== Aldh3a2 Aldehyde dehydrogenase family 3 member A2 in Mus musculus [P47740] (entries 1 to 234 of 469) ==

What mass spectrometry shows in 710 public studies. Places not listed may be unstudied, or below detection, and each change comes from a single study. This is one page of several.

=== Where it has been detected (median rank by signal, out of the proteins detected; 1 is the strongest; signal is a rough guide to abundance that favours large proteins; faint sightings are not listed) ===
- lacrimal gland  no. 110 of 1500 (1 study)
- liver-recruited macrophages  no. 230 of 4600 (1 study)
- cortical thymic epithelial cells  no. 210 of 2900 (1 study)
- gastric epithelial cells  no. 260 of 4400 (1 study)
- liver  no. 310 of 4500 (95 studies, middle half 220 to 440)
- hepatocytes  no. 410 of 5300 (4 studies, 130 to 990)
- intestinal epithelial cells  no. 540 of 7300 (1 study)
- intestinal villus  no. 210 of 1000 (1 study)
- intestinal crypt (Paneth cell-enriched)  no. 210 of 1000 (1 study)
- cortical astrocytes  no. 560 of 6500 (1 study)
- alveolar type 2 cells  no. 420 of 3700 (1 study)
- small intestine epithelium  no. 490 of 4200 (2 studies, 410 to 570)
- colon epithelium (Mus musculus with Citrobacter rodentium)  no. 620 of 6300 (1 study)
- superior mesenteric artery  no. 390 of 2400 (1 study)
- kidney tubules  no. 620 of 6100 (2 studies, 530 to 710)
- submandibular gland  no. 530 of 3900 (1 study)
- primary hepatocytes  no. 600 of 4900 (2 studies, 580 to 620)
- kidney  no. 580 of 4600 (27 studies, middle half 450 to 750)
- small intestine  no. 620 of 5200 (3 studies, 170 to 970)
- LM3 cells  no. 670 of 5800 (1 study)
- brain endothelial cells  no. 540 of 3700 (6 studies, 380 to 940)
- intestinal smooth muscle  no. 280 of 960 (1 study)
- Paneth cells (Mus musculus with Salmonella enterica)  no. 610 of 4600 (1 study)
- splenic red pulp macrophages  no. 730 of 6400 (1 study)
- peritoneal macrophages  no. 750 of 6800 (1 study)
- sublingual gland  no. 580 of 3900 (1 study)
- proximal colon  no. 720 of 5900 (1 study)
- thymus  no. 830 of 7800 (3 studies, 590 to 1600)
- liver sinusoidal endothelial cells  no. 760 of 6500 (1 study)
- ileum  no. 590 of 3800 (2 studies, 540 to 640)
- liver endothelial cells  no. 620 of 4100 (1 study)
- lung fibroblasts  no. 830 of 7100 (1 study)
- microglia  no. 770 of 6000 (9 studies, middle half 730 to 1500)
- stomach  no. 880 of 7700 (3 studies, 630 to 960)
- dorsal root ganglion macrophages  no. 450 of 1900 (1 study)
- thoracic aorta  no. 930 of 7900 (1 study)
- jejunum  no. 710 of 4500 (4 studies, 330 to 1000)
- colon epithelial cells  no. 730 of 4700 (5 studies, 380 to 2200)
- pancreas  no. 760 of 4800 (4 studies, 350 to 1300)
- Hepa 1-6 cells  no. 860 of 6100 (2 studies, 780 to 940)
- Paneth cells  no. 740 of 4600 (1 study)
- intestine  no. 860 of 6000 (4 studies, 170 to 2200)
- forebrain  no. 970 of 7600 (1 study)
- peritoneal mast cells  no. 770 of 4700 (1 study)
- hepatoma cells  no. 1000 of 8600 (1 study)
- glomeruli  no. 1100 of 9700 (1 study)
- distal colon  no. 880 of 6000 (1 study)
- reprogrammed hepatocytes  no. 700 of 3800 (1 study)
- lung  no. 820 of 5000 (21 studies, middle half 610 to 1300)
- astrocytes  no. 960 of 6800 (2 studies, 680 to 1200)
- cultured microglia  no. 980 of 7000 (1 study)
- aortic root  no. 580 of 2400 (1 study)
- skeletal muscle endothelial cells  no. 340 of 810 (1 study)
- pancreatic islets  no. 900 of 5700 (6 studies, 440 to 1200)
- prostate  no. 670 of 3100 (2 studies, 430 to 900)
- granulosa cells  no. 680 of 3200 (1 study)
- heart endothelial cells  no. 350 of 820 (1 study)
- pulmonary artery smooth muscle cells  no. 580 of 2200 (1 study)
- cecum  no. 790 of 4200 (1 study)
- alveolar macrophages  no. 780 of 4000 (1 study)
- blood myeloid cells  no. 960 of 6000 (1 study)
- gonadal white adipocytes  no. 1100 of 7600 (1 study)
- lung neutrophils  no. 800 of 4000 (2 studies, 760 to 840)
- sperm  no. 830 of 4200 (3 studies, 300 to 1300)
- back skin dermis  no. 560 of 1900 (1 study)
- large intestine  no. 1100 of 7300 (1 study)
- dorsal root ganglion  no. 1200 of 7900 (3 studies, 510 to 1500)
- glomerular endothelial cells  no. 830 of 4000 (1 study)
- NSC-34 cells  no. 1000 of 6300 (1 study)
- mesangial cells  no. 780 of 3500 (1 study)
- intestinal organoids  no. 900 of 4600 (3 studies, 700 to 950)
- bone marrow-derived dendritic cells (Mus musculus with Murine coronavirus)  no. 680 of 2600 (1 study)
- cardiomyocytes  no. 870 of 3900 (2 studies, 830 to 900)
- spinal cord macrophages  no. 1300 of 8400 (1 study)
- gonadal adipose tissue  no. 1100 of 6400 (1 study)
- colon tuft cells  no. 400 of 830 (1 study)
- feces (microbial community with Mus musculus)  no. 390 of 750 (1 study)
- skin fibroblasts  no. 1000 of 5400 (1 study)
- pancreatic cancer organoids  no. 1000 of 5100 (1 study)
- preosteoclasts  no. 1100 of 5600 (1 study)
- pericytes  no. 1000 of 5000 (1 study)
- intestinal dendritic cells  no. 350 of 580 (1 study)
- spleen B cells  no. 1100 of 5900 (2 studies, 1100 to 1200)
- lung endothelial cells  no. 440 of 900 (1 study)
- Y1 cells  no. 870 of 3400 (1 study)
- spermatocytes  no. 1200 of 7000 (1 study)
- kidney glomerulus  no. 1400 of 8800 (1 study)
- tendon  no. 910 of 3600 (1 study)
- blood basophils  no. 920 of 3700 (1 study)
- spinal cord stem cell cultures  no. 1100 of 4900 (1 study)
- kidney cortex  no. 650 of 1800 (1 study)
- B cells  no. 1200 of 6000 (3 studies, 740 to 3300)
- C2C12 cells  no. 1200 of 6100 (2 studies, 850 to 1600)
- bone marrow-derived dendritic cells  no. 840 of 2900 (2 studies, 740 to 940)
- epididymal white adipose tissue  no. 1100 of 4800 (5 studies, 580 to 1800)
- cortical cultures (Mus musculus with Human alphaherpesvirus 1)  no. 1000 of 4100 (1 study)
- cortical cultures  no. 1000 of 4200 (1 study)
- colon (Mus musculus with Citrobacter rodentium)  no. 1100 of 4700 (1 study)
- KPK cells  no. 990 of 3700 (1 study)
- visceral adipose tissue  no. 1300 of 6300 (2 studies, 880 to 1800)
- peritoneal exudate cells  no. 1200 of 4700 (1 study)
- bone marrow neutrophils  no. 1100 of 4000 (3 studies, 940 to 1300)
- sciatic nerve  no. 1300 of 6400 (5 studies, 1200 to 1600)
- lymph node fibroblastic reticular cells  no. 890 of 2800 (1 study)
- nucleus pulposus  no. 1100 of 4300 (1 study)
- AML12 cells  no. 1100 of 4100 (3 studies, 980 to 1700)
- bone marrow-derived macrophages  no. 1200 of 5100 (11 studies, middle half 1100 to 1400)
- marginal zone B cells  no. 1200 of 4900 (1 study)
- splenic marginal zone B cells  no. 1200 of 4900 (1 study)
- naive CD4+ T cells  no. 1100 of 3800 (3 studies, 620 to 1700)
- orthotopic ovarian tumor  no. 540 of 930 (1 study)
- aorta  no. 1100 of 4000 (4 studies, 540 to 1600)
- oocytes  no. 1100 of 3600 (3 studies, 850 to 1400)
- circle of Willis  no. 1100 of 4000 (1 study)
- natural killer cells  no. 1200 of 4600 (1 study)
- subcutaneous adipose tissue  no. 1400 of 6200 (2 studies, 920 to 2000)
- brown adipose tissue  no. 1200 of 4500 (10 studies, middle half 1100 to 1600)
- gonadal white adipose tissue  no. 600 of 1000 (1 study)
- forebrain excitatory neurons  no. 1300 of 4700 (1 study)
- activated B cells  no. 1600 of 7800 (2 studies, 1100 to 2200)
- retina  no. 1200 of 3800 (14 studies, middle half 1000 to 1200)
- small mesenteric artery  no. 620 of 1100 (1 study)
- LLC cells  no. 1400 of 5500 (1 study)
- neural retina  no. 1500 of 6200 (2 studies, 880 to 2100)
- trachea  no. 680 of 1300 (1 study)
- abscess interface (Mus musculus with Staphylococcus aureus)  no. 900 of 2200 (1 study)
- mixed forebrain culture  no. 1100 of 3300 (1 study)
- Hoxb8-derived neutrophils  no. 1200 of 3900 (1 study)
- primary neurons  no. 1900 of 9200 (1 study)
- colon  no. 1100 of 3400 (11 studies, middle half 970 to 1400)
- testis  no. 1400 of 5500 (8 studies, middle half 1400 to 1800)
- synovial fluid cells  no. 1100 of 3100 (1 study)
- right atrium  no. 1500 of 5500 (2 studies, 1400 to 1500)
- macrophages  no. 1500 of 5500 (2 studies, 900 to 2000)
- middle cerebral artery  no. 650 of 1100 (1 study)
- MIN6 cells  no. 1500 of 5600 (2 studies, 1100 to 1900)
- hippocampal neurons  no. 1700 of 7300 (2 studies, 1500 to 1900)
- ear dermis  no. 880 of 2000 (1 study)
- spleen  no. 1600 of 6600 (11 studies, middle half 1400 to 2300)
- heart left ventricle  no. 1400 of 4600 (4 studies, 1100 to 2100)
- cortex  no. 1500 of 5400 (2 studies, 1300 to 1700)
- pancreatic cancer cells  no. 1700 of 7100 (1 study)
- 2-cell embryo  no. 960 of 2200 (1 study)
- N9 microglia  no. 1600 of 6300 (1 study)
- subcutaneous white adipose tissue  no. 1600 of 6100 (3 studies, 1200 to 2100)
- podocytes  no. 1500 of 5500 (2 studies, 690 to 2300)
- kidney (Mus musculus with Mouse kidney parvovirus)  no. 940 of 2100 (1 study)
- left atrium  no. 1500 of 5300 (2 studies)
- full-grown oocytes  no. 1200 of 3200 (2 studies)
- muscle-tendon junction  no. 1200 of 3400 (1 study)
- glomerulus  no. 1300 of 4200 (5 studies, 600 to 3200)
- 1-cell embryo  no. 1000 of 2500 (1 study)
- colon secretory progenitor cells  no. 710 of 1100 (1 study)
- ovary  no. 1800 of 6900 (2 studies, 1600 to 1900)
- MutuDC cells  no. 1700 of 6400 (1 study)
- bone marrow  no. 1700 of 6200 (3 studies, 1600 to 2400)
- cortical GFP-negative cells  no. 1400 of 3900 (2 studies, 1300 to 1400)
- right ventricle  no. 1500 of 4900 (3 studies, 1500 to 1800)
- ventral tegmental area  no. 1300 of 3200 (1 study)
- left ventricle  no. 1500 of 4800 (5 studies, 1300 to 1800)
- brain  no. 1600 of 5400 (37 studies, middle half 1400 to 1900)
- bone marrow monocytes  no. 1400 of 4100 (1 study)
- Purkinje cells  no. 1200 of 2600 (1 study)
- Hoxb8-derived macrophages  no. 1500 of 4300 (1 study)
- cortical neurons  no. 1700 of 5500 (7 studies, 1500 to 2700)
- fibroblasts  no. 1900 of 6400 (2 studies, 1700 to 2000)
- KP-1 cells  no. 1400 of 3600 (1 study)
- nucleus accumbens  no. 1700 of 5400 (1 study)
- calvaria  no. 1600 of 4600 (1 study)
- bone marrow-derived macrophages (Mus musculus with Mycobacterium avium)  no. 1100 of 2100 (1 study)
- prefrontal cortex  no. 1800 of 5600 (4 studies, 1300 to 2300)
- hypothalamus  no. 1900 of 6200 (6 studies, 250 to 2400)
- calvarial osteoblasts  no. 1700 of 4800 (1 study)
- colon absorptive progenitor cells  no. 990 of 1600 (1 study)
- adipose tissue  no. 2000 of 6500 (1 study)
- kidney abscess (Mus musculus with Staphylococcus aureus)  no. 1100 of 2100 (1 study)
- J774A.1 cells  no. 1900 of 5900 (1 study)
- C2C12 myotubes  no. 1500 of 3700 (4 studies, 1200 to 2000)
- thalamus  no. 2300 of 8800 (1 study)
- cultured hippocampal neurons  no. 1700 of 4400 (1 study)
- cerebellum  no. 1500 of 3600 (11 studies, middle half 1000 to 1900)
- colon enterocytes  no. 970 of 1500 (1 study)
- 3T3-L1 adipocytes  no. 1400 of 3000 (1 study)
- hippocampus  no. 1700 of 4400 (38 studies, middle half 1500 to 1900)
- bEnd.3 cells  no. 1900 of 5300 (2 studies, 1800 to 1900)
- small cell lung cancer cells  no. 1900 of 5700 (1 study)
- cardiac outflow tract  no. 2000 of 6200 (1 study)
- striatum  no. 1900 of 5700 (7 studies, 1700 to 3900)
- B16 cells  no. 1900 of 5600 (1 study)
- activated CD4+ T cells  no. 1800 of 4800 (1 study)
- corpus callosum  no. 1800 of 5100 (2 studies, 1700 to 1900)
- brainstem  no. 1800 of 5000 (2 studies, 1600 to 2000)
- heart  no. 1700 of 4400 (23 studies, middle half 1400 to 2100)
- paw skin  no. 2100 of 6900 (2 studies, 1900 to 2400)
- induced regulatory T cells  no. 1600 of 3800 (1 study)
- GT1-7 cells  no. 1600 of 3700 (1 study)
- tenocytes  no. 2100 of 6200 (1 study)
- T cells  no. 2100 of 6100 (3 studies, 1200 to 3000)
- bone marrow pro/pre-B cells  no. 1800 of 4200 (1 study)
- CGR8 cells  no. 2100 of 6000 (1 study)
- embryonic fibroblasts  no. 1900 of 5000 (23 studies, middle half 1500 to 2600)
- aortic arch  no. 1200 of 1900 (2 studies, 980 to 1400)
- CLU177 cells  no. 1800 of 4100 (1 study)
- colon crypt stem cells  no. 1100 of 1600 (1 study)
- spinal cord  no. 1600 of 3300 (5 studies, 880 to 1700)
- hippocampal CA pyramidal cell layer  no. 1700 of 3800 (1 study)
- 4-cell embryo  no. 1700 of 3600 (2 studies, 930 to 2400)
- mast cells  no. 2300 of 6600 (1 study)
- spermatogonia  no. 2200 of 5900 (2 studies, 1600 to 2800)
- fetal liver HSPCs  no. 1600 of 3300 (1 study)
- lung tumor  no. 2000 of 5000 (2 studies, 1200 to 2800)
- BV-2 cells  no. 2600 of 8100 (1 study)
- diaphragm  no. 2200 of 6100 (1 study)
- cerebral cortex  no. 2000 of 4800 (14 studies, middle half 1500 to 2100)
- EpH4 cells  no. 1200 of 1800 (1 study)
- CD8+ T cells  no. 2400 of 6700 (12 studies, middle half 1800 to 3100)
- NIH-3T3 cells  no. 2000 of 4900 (7 studies, 1300 to 3200)
- blastocyst  no. 1900 of 4200 (1 study)
- forearm bone  no. 2300 of 6400 (1 study)
- primary myoblasts  no. 2100 of 5000 (2 studies, 2000 to 2100)
- mini-oocytes  no. 2300 of 6000 (1 study)
- naive CD8+ T cells  no. 2000 of 4700 (2 studies, 1700 to 2300)
- lineage-negative bone marrow cells  no. 1900 of 4000 (1 study)
- heart infarct border zone  no. 1600 of 2900 (1 study)
- bone marrow inflammatory monocytes  no. 2400 of 6700 (1 study)
- RAW264.7 cells  no. 2100 of 5100 (4 studies, 1100 to 2800)
- Neuro-2a cells  no. 2500 of 6900 (3 studies, 2100 to 2900)
- pelvis  no. 2300 of 6100 (1 study)
- round spermatids  no. 2300 of 6100 (2 studies, 2100 to 2500)
- γδT17 cells  no. 2300 of 6100 (1 study)
- skin  no. 1600 of 2700 (3 studies, 1200 to 1700)
- cerebral microvessels  no. 1500 of 2300 (1 study)
- muscle stem cells  no. 2400 of 5900 (2 studies, 770 to 4000)
- oocytes and preimplantation embryos  no. 1600 of 2600 (1 study)